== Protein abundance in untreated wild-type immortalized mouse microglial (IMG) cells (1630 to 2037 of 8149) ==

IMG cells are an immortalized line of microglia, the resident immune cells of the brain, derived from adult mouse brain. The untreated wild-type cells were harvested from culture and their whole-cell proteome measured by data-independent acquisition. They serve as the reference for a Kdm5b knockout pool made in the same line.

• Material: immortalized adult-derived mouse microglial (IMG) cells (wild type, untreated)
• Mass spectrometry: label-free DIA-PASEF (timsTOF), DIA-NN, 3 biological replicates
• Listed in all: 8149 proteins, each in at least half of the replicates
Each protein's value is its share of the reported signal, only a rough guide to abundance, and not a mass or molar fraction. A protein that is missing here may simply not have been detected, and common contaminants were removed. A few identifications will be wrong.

Nxf1 [Q99JX7]: 140 ppm; Camk2d [Q6PHZ2]: 140 ppm; Lsm12 [Q9D0R8]: 140 ppm; Trappc10 [Q3TLI0]: 140 ppm; Tmem14c [Q9CQN6]: 140 ppm; Flnb [Q80X90]: 140 ppm; Pcnp [Q6P8I4]: 140 ppm; Emg1 [O35130]: 140 ppm; Slc38a2 [Q8CFE6]: 140 ppm; Pus10 [Q9D3U0]: 130 ppm; Pgp [Q8CHP8]: 130 ppm; Lamtor1 [Q9CQ22]: 130 ppm; Xdh [Q00519]: 130 ppm; Rbm25 [B2RY56]: 130 ppm; Hibch [Q8QZS1]: 130 ppm; Tmem165 [P52875]: 130 ppm; Dhrs7b [Q99J47]: 130 ppm; Ttc1 [Q91Z38]: 130 ppm; Gtf2f2 [Q8R0A0]: 130 ppm; Uba6 [Q8C7R4]: 130 ppm; Cyria [Q8BHZ0]: 130 ppm.
Mapk3 [Q63844]: 130 ppm; Fxyd5 [P97808]: 130 ppm; Ubr4 [A2AN08]: 130 ppm; Uchl1 [Q9R0P9]: 130 ppm; Lsm4 [Q9QXA5]: 130 ppm; Chchd3 [Q9CRB9]: 130 ppm; Nubp2 [Q9R061]: 130 ppm; Ska3 [Q8C263]: 130 ppm; Znrd2 [P56873]: 130 ppm; Ndufv1 [Q91YT0]: 130 ppm; Sacm1l [Q9EP69]: 130 ppm; Elac2 [Q80Y81]: 130 ppm; Ddi2 [A2ADY9]: 130 ppm; Cul2 [Q9D4H8]: 130 ppm; Ubtf [P25976]: 130 ppm; Snrpc [Q62241]: 130 ppm; Frg1 [P97376]: 130 ppm; Sbds [P70122]: 130 ppm; Dap3 [Q9ER88]: 130 ppm; Kpna3 [O35344]: 130 ppm; Cpsf4 [Q8BQZ5]: 130 ppm.
Msh6 [P54276]: 130 ppm; Atp6v1d [P57746]: 130 ppm; Zw10 [O54692]: 130 ppm; Med13l [Q6JPI3]: 130 ppm; Colgalt1 [Q8K297]: 130 ppm; Dpp7 [Q9ET22]: 130 ppm; Gnao1 [P18872]: 130 ppm; Supt5h [O55201]: 130 ppm; Mrpl40 [Q9Z2Q5]: 130 ppm; Vasp [P70460]: 130 ppm; Xrn2 [Q9DBR1]: 130 ppm; Necap2 [Q9D1J1]: 130 ppm; Rufy1 [Q8BIJ7]: 130 ppm; Psmg2 [Q9EST4]: 130 ppm; Cab39 [Q06138]: 130 ppm; Mrpl9 [Q99N94]: 130 ppm; Arl2 [Q9D0J4]: 130 ppm; Pura [P42669]: 130 ppm; Brox [Q8K2Q7]: 130 ppm; Tmem33 [Q9CR67]: 130 ppm; Isoc1 [Q91V64]: 130 ppm.
Huwe1 [Q7TMY8]: 130 ppm; Eif2b3 [B1AUN2]: 130 ppm; Acot2 [Q9QYR9]: 130 ppm; Jpt2 [Q6PGH2]: 130 ppm; Akap8 [Q9DBR0]: 130 ppm; Tpr [F6ZDS4]: 130 ppm; Acadl [P51174]: 130 ppm; Rbm28 [Q8CGC6]: 130 ppm; Slc25a24 [Q8BMD8]: 130 ppm; Tmem167a [Q9CR64]: 130 ppm; Ncapd2 [Q8K2Z4]: 130 ppm; Ahctf1 [Q8CJF7]: 130 ppm; Tnpo3 [Q6P2B1]: 130 ppm; Ptgr2 [Q8VDQ1]: 130 ppm; Prepl [Q8C167]: 130 ppm; Gmfb [Q9CQI3]: 130 ppm; Taok3 [Q8BYC6]: 130 ppm; Vkorc1l1 [Q6TEK5]: 130 ppm; Nt5c2 [Q3V1L4]: 130 ppm; Nup155 [Q99P88]: 130 ppm; Kgd4 [Q9CQX8]: 130 ppm.
Sf3b6 [P59708]: 130 ppm; Cybc1 [Q3TYS2]: 130 ppm; Lsm8 [Q6ZWM4]: 130 ppm; Lpcat3 [Q91V01]: 130 ppm; Gnpnat1 [Q9JK38]: 130 ppm; Gcsh [Q91WK5]: 130 ppm; Nipsnap3b [Q9CQE1]: 130 ppm; Pola1 [P33609]: 130 ppm; Hdac1 [O09106]: 130 ppm; Sec61g [P60060]: 130 ppm; Ccar2 [Q8VDP4]: 130 ppm; Wdr18 [Q4VBE8]: 130 ppm; Rad21 [Q61550]: 130 ppm; Acadsb [Q9DBL1]: 130 ppm; Sf3b4 [Q8QZY9]: 130 ppm; Unc93b1 [Q8VCW4]: 130 ppm; Btf3l4 [Q9CQH7]: 130 ppm; Ptcd3 [Q14C51]: 130 ppm; Nptn [P97300]: 130 ppm; Pef1 [Q8BFY6]: 130 ppm; Slc2a1 [P17809]: 130 ppm.
Chlsn [Q9CXL3]: 130 ppm; Cpt1a [P97742]: 130 ppm; Ppp6c [Q9CQR6]: 130 ppm; Dnmt3a [O88508]: 130 ppm; Parn [Q8VDG3]: 130 ppm; Riok2 [Q9CQS5]: 130 ppm; Cog8 [Q9JJA2]: 130 ppm; Stap1 [Q9JM90]: 130 ppm; Ndufa2 [Q9CQ75]: 130 ppm; Zc3h15 [Q3TIV5]: 120 ppm; Ccar1 [Q8CH18]: 120 ppm; Map1s [Q8C052]: 120 ppm; Scd2 [P13011]: 120 ppm; Lman1 [Q9D0F3]: 120 ppm; Arhgap25 [Q8BYW1]: 120 ppm; Det1 [Q9D0A0]: 120 ppm; Cul3 [Q9JLV5]: 120 ppm; Akr1b7 [P21300]: 120 ppm; Ubap2 [Q91VX2]: 120 ppm; Atp6ap1 [Q9R1Q9]: 120 ppm; Stk24 [Q99KH8]: 120 ppm.
Fads1 [Q920L1]: 120 ppm; Iscu [Q9D7P6]: 120 ppm; Gstp1 [P19157]: 120 ppm; Ezr [P26040]: 120 ppm; Comtd1 [Q8BIG7]: 120 ppm; Pold1 [P52431]: 120 ppm; Cyp20a1 [Q8BKE6]: 120 ppm; Tram1 [Q91V04]: 120 ppm; Pkn1 [P70268]: 120 ppm; Rbm7 [Q9CQT2]: 120 ppm; Cdc5l [Q6A068]: 120 ppm; Ptpra [P18052]: 120 ppm; Tiprl [Q8BH58]: 120 ppm; Pdhx [Q8BKZ9]: 120 ppm; Fxr1 [Q61584]: 120 ppm; Scamp2 [Q9ERN0]: 120 ppm; Commd3 [Q63829]: 120 ppm; Tsnax [Q9QZE7]: 120 ppm; Cpt2 [P52825]: 120 ppm; Mrps17 [Q9CQE3]: 120 ppm; Arhgap45 [Q3TBD2]: 120 ppm.
Rassf4 [Q8CB96]: 120 ppm; Flii [Q9JJ28]: 120 ppm; Utp20 [Q5XG71]: 120 ppm; Trmt2a [Q8BNV1]: 120 ppm; Rpia [P47968]: 120 ppm; Pus7 [Q91VU7]: 120 ppm; Gemin5 [Q8BX17]: 120 ppm; Ctbp2 [P56546]: 120 ppm; Atp8a1 [P70704]: 120 ppm; Acbd3 [Q8BMP6]: 120 ppm; Gapvd1 [Q6PAR5]: 120 ppm; Smarca4 [Q3TKT4]: 120 ppm; Usp15 [Q8R5H1]: 120 ppm; Abca7 [Q91V24]: 120 ppm; Exosc7 [Q9D0M0]: 120 ppm; Eml4 [Q3UMY5]: 120 ppm; Ap2s1 [P62743]: 120 ppm; 1700037H04Rik [F8WIU1]: 120 ppm; Bid [P70444]: 120 ppm; Ptpn1 [P35821]: 120 ppm; Cyb5r1 [Q9DB73]: 120 ppm.
Tlr13 [Q6R5N8]: 120 ppm; Ssr2 [Q9CPW5]: 120 ppm; Mark2 [Q05512]: 120 ppm; Hsd17b11 [Q9EQ06]: 120 ppm; Asl [Q91YI0]: 120 ppm; Txnrd2 [Q9JLT4]: 120 ppm; Atrx [Q61687]: 120 ppm; Hnrnpul1 [Q8VDM6]: 120 ppm; Mindy1 [Q76LS9]: 120 ppm; Rrp7a [Q9D1C9]: 120 ppm; Nnt [Q61941]: 120 ppm; Psen1 [P49769]: 120 ppm; Utp15 [Q8C7V3]: 120 ppm; Dhcr7 [O88455]: 120 ppm; Arfgap1 [Q9EPJ9]: 120 ppm; Herc4 [Q6PAV2]: 120 ppm; Abcd3 [P55096]: 120 ppm; Bms1 [Q6PGF5]: 120 ppm; Emc7 [Q9EP72]: 120 ppm; Poldip3 [Q8BG81]: 120 ppm; Cd63 [P41731]: 120 ppm.
Tma7 [Q8K003]: 120 ppm; Pla2g4a [P47713]: 120 ppm; Rogdi [Q3TDK6]: 120 ppm; Twf2 [Q9Z0P5]: 120 ppm; Ppt1 [O88531]: 120 ppm; Lrrfip1 [Q3UZ39]: 120 ppm; Cherp [Q8CGZ0]: 120 ppm; Rwdd1 [Q9CQK7]: 120 ppm; Otud6b [Q8K2H2]: 120 ppm; Hspa14 [Q99M31]: 120 ppm; Glyr1 [Q922P9]: 120 ppm; Sec24d [Q6NXL1]: 120 ppm; Lypla2 [Q9WTL7]: 120 ppm; Msh2 [P43247]: 120 ppm; Ghitm [Q91VC9]: 120 ppm; Slc37a2 [Q9WU81]: 120 ppm; P4ha1 [Q60715]: 120 ppm; Nol10 [Q5RJG1]: 120 ppm; Snx14 [Q8BHY8]: 120 ppm; Maoa [Q64133]: 120 ppm; Stat6 [P52633]: 120 ppm.
Arih1 [Q9Z1K5]: 120 ppm; Apbb1ip [Q8R5A3]: 120 ppm; Tmx2 [Q9D710]: 120 ppm; Psph [Q99LS3]: 120 ppm; Pex1 [Q5BL07]: 120 ppm; Sqor [Q9R112]: 120 ppm; Nol6 [Q8R5K4]: 120 ppm; Emc1 [Q8C7X2]: 120 ppm; Mad2l1 [Q9Z1B5]: 120 ppm; Mt2 [P02798]: 120 ppm; Gnaq [P21279]: 120 ppm; Clpx [Q9JHS4]: 120 ppm; Usp19 [Q3UJD6]: 120 ppm; Gcat [O88986]: 120 ppm; Ptgr1 [Q91YR9]: 120 ppm; Imp3 [Q921Y2]: 120 ppm; Coasy [Q9DBL7]: 120 ppm; Sart1 [Q9Z315]: 120 ppm; Mapkapk2 [P49138]: 120 ppm; Thyn1 [Q91YJ3]: 120 ppm; Anxa11 [P97384]: 120 ppm.
Noc4l [Q8BHY2]: 120 ppm; Nsa2 [Q9CR47]: 120 ppm; Poldip2 [Q91VA6]: 120 ppm; Arrb1 [Q8BWG8]: 120 ppm; Taf15 [Q8BQ46]: 110 ppm; Rrp1b [Q91YK2]: 110 ppm; Acadvl [P50544]: 110 ppm; Lnpep [Q8C129]: 110 ppm; Nherf1 [P70441]: 110 ppm; Dst [Q91ZU6]: 110 ppm; Utp3 [Q9JI13]: 110 ppm; Heatr3 [Q8BQM4]: 110 ppm; Rap2c [Q8BU31]: 110 ppm; Lig1 [P37913]: 110 ppm; Hacd3 [Q8K2C9]: 110 ppm; Tes [P47226]: 110 ppm; Dr1 [Q91WV0]: 110 ppm; Ogt [Q8CGY8]: 110 ppm; Adprs [Q8CG72]: 110 ppm; Virma [A2AIV2]: 110 ppm; Ciao1 [Q99KN2]: 110 ppm.
Fam98a [Q3TJZ6]: 110 ppm; Gtf2i [Q9ESZ8]: 110 ppm; Trim25 [Q61510]: 110 ppm; Ppat [Q8CIH9]: 110 ppm; Slk [O54988]: 110 ppm; Preb [Q9WUQ2]: 110 ppm; Inpp5d [Q9ES52]: 110 ppm; Wdr82 [Q8BFQ4]: 110 ppm; Dnah7b [A0A571BD48]: 110 ppm; Rbpj [P31266]: 110 ppm; U2surp [Q6NV83]: 110 ppm; Dip2b [Q3UH60]: 110 ppm; Mrpl19 [Q9D338]: 110 ppm; Swap70 [Q6A028]: 110 ppm; Tax1bp1 [Q3UKC1]: 110 ppm; Znf706 [Q9D115]: 110 ppm; Pds5a [Q6A026]: 110 ppm; Baz2b [A2AUY4]: 110 ppm; Cfap20 [Q8BTU1]: 110 ppm; Tex10 [Q3URQ0]: 110 ppm; Tmem70 [Q921N7]: 110 ppm.
Atp6v1g1 [Q9CR51]: 110 ppm; Slc25a22 [Q9D6M3]: 110 ppm; Mrpl16 [Q99N93]: 110 ppm; Limd1 [Q9QXD8]: 110 ppm; Nfix [P70257]: 110 ppm; Aamp [J3QN89]: 110 ppm; Pgm5 [Q8BZF8]: 110 ppm; Polr2b [Q8CFI7]: 110 ppm; Grwd1 [Q810D6]: 110 ppm; Ndufa9 [Q9DC69]: 110 ppm; Dis3 [Q9CSH3]: 110 ppm; Pakap [O54931]: 110 ppm; Chchd2 [Q9D1L0]: 110 ppm; Gpd1l [Q3ULJ0]: 110 ppm; Clip1 [Q922J3]: 110 ppm; Psme2 [P97372]: 110 ppm; Pak1ip1 [Q9DCE5]: 110 ppm; Fam50a [Q9WV03]: 110 ppm; Coq9 [Q8K1Z0]: 110 ppm; Stx7 [O70439]: 110 ppm; Arap1 [Q4LDD4]: 110 ppm.
Mpi [Q924M7]: 110 ppm; Kpna1 [Q60960]: 110 ppm; Pop1 [Q8K205]: 110 ppm; Plrg1 [Q922V4]: 110 ppm; Purb [O35295]: 110 ppm; Mesd [Q9ERE7]: 110 ppm; Haus3 [Q8QZX2]: 110 ppm; Agk [Q9ESW4]: 110 ppm; Mrpl46 [Q9EQI8]: 110 ppm; S100a10 [P08207]: 110 ppm; Gys1 [Q9Z1E4]: 110 ppm; Cd2bp2 [Q9CWK3]: 110 ppm; Eif4g3 [Q80XI3]: 110 ppm; Cyfip2 [Q5SQX6]: 110 ppm; Coro7 [Q9D2V7]: 110 ppm; Nup153 [E9Q3G8]: 110 ppm; Naa10 [Q9QY36]: 110 ppm; Vamp4 [O70480]: 110 ppm; Tns3 [Q5SSZ5]: 110 ppm; Tst [P52196]: 110 ppm; Znf207 [Q9JMD0]: 110 ppm.
Pgm2 [Q7TSV4]: 110 ppm; Nol7 [Q9D7Z3]: 110 ppm; Eif2b4 [Q61749]: 110 ppm; Ncstn [P57716]: 110 ppm; Alg5 [Q9DB25]: 110 ppm; Mitf [Q08874]: 110 ppm; Wdr91 [Q7TMQ7]: 110 ppm; Polr2a [P08775]: 110 ppm; Slc7a1 [Q09143]: 110 ppm; Glul [P15105]: 110 ppm; Stxbp2 [Q64324]: 110 ppm; Ctbp1 [O88712]: 110 ppm; Msra [Q9D6Y7]: 110 ppm; Smc1a [Q9CU62]: 110 ppm; Tecpr1 [Q80VP0]: 110 ppm; E2f4 [Q8R0K9]: 110 ppm; Akt1 [P31750]: 110 ppm; Gphn [Q8BUV3]: 110 ppm; Lss [Q8BLN5]: 110 ppm; Lnpk [Q7TQ95]: 110 ppm; QNG1 [G3X8U3]: 110 ppm.
Nub1 [P54729]: 110 ppm; Plxna1 [P70206]: 110 ppm; Septin9 [Q80UG5]: 110 ppm; Pigs [Q6PD26]: 110 ppm; Casp3 [P70677]: 110 ppm; Thoc2 [B1AZI6]: 110 ppm; Nup88 [Q8CEC0]: 110 ppm; Asrgl1 [Q8C0M9]: 110 ppm; Nop10 [Q9CQS2]: 110 ppm; Timm22 [Q9CQ85]: 110 ppm; Txndc12 [Q9CQU0]: 110 ppm; Sptbn1 [Q62261]: 110 ppm; Msmo1 [Q9CRA4]: 110 ppm; Tmem214 [Q8BM55]: 110 ppm; Afg3l2 [Q8JZQ2]: 110 ppm; Fam136a [Q9CR98]: 110 ppm; Vps16 [Q920Q4]: 110 ppm; Commd6 [Q3V4B5]: 110 ppm; Usp6nl [Q80XC3]: 110 ppm; Rsu1 [Q01730]: 110 ppm; Atg3 [Q9CPX6]: 110 ppm.
Wdr70 [Q3TWF6]: 110 ppm; Rpp40 [Q8R1F9]: 110 ppm; Pnkp [Q9JLV6]: 110 ppm; Pdcd4 [Q61823]: 110 ppm; Abcb7 [Q61102]: 110 ppm; Snx6 [Q6P8X1]: 110 ppm; Gatm [Q9D964]: 110 ppm; Ago2 [Q8CJG0]: 110 ppm; Rcl1 [Q9JJT0]: 110 ppm; Accs [A2AIG8]: 110 ppm; Yme1l1 [O88967]: 110 ppm; Yars2 [Q8BYL4]: 110 ppm; Rab32 [Q9CZE3]: 110 ppm; Eif2b1 [Q99LC8]: 110 ppm; Dnaaf10 [Q8BGF3]: 110 ppm; Abr [Q5SSL4]: 110 ppm; Vac14 [Q80WQ2]: 110 ppm; Hmbs [P22907]: 110 ppm; Ik [Q9Z1M8]: 110 ppm; Gak [Q99KY4]: 110 ppm; Arhgef1 [Q61210]: 110 ppm.
Luc7l [Q9CYI4]: 110 ppm; Dus2 [Q9D7B1]: 110 ppm; Arl6ip1 [Q9JKW0]: 110 ppm; Pdlim5 [Q8CI51]: 100 ppm; Ptk2b [Q9QVP9]: 100 ppm; Cyp4v2 [Q9DBW0]: 100 ppm; Srsf9 [Q9D0B0]: 100 ppm; Prkar2a [P12367]: 100 ppm; Galm [Q8K157]: 100 ppm; Qtrt1 [Q9JMA2]: 100 ppm; Zranb2 [Q9R020]: 100 ppm; Scfd1 [Q8BRF7]: 100 ppm; Syngr1 [O55100]: 100 ppm; Arfip1 [G5E8V9]: 100 ppm; Nisch [Q80TM9]: 100 ppm; Mki67 [E9PVX6]: 100 ppm; Actbl2 [Q8BFZ3]: 100 ppm; Ntmt1 [Q8R2U4]: 100 ppm; Sec22b [O08547]: 100 ppm; Rdh13 [Q8CEE7]: 100 ppm; Ppif [Q99KR7]: 100 ppm.
Tor1a [Q9ER39]: 100 ppm; Zc3hav1 [Q3UPF5]: 100 ppm; Dnttip2 [Q8R2M2]: 100 ppm; Clpp [O88696]: 100 ppm; Sec63 [Q8VHE0]: 100 ppm; Dnajc2 [P54103]: 100 ppm; Rbm17 [Q8JZX4]: 100 ppm; Rexo2 [Q9D8S4]: 100 ppm; Cd300a [Q6SJQ0]: 100 ppm.